**Eef1a1 Elongation factor 1-alpha in Mesocricetus auratus**

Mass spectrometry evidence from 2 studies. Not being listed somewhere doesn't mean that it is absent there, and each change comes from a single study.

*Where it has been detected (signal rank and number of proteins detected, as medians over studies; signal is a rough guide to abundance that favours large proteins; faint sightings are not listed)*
BHK-21 cells: rank 29 of 7000 (1 study)
inferior colliculus: rank 55 of 5000 (1 study)

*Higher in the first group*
4 °C cold exposure vs 37 °C, in hamster BHK-21 fibroblast cells: 1.4x (n=4)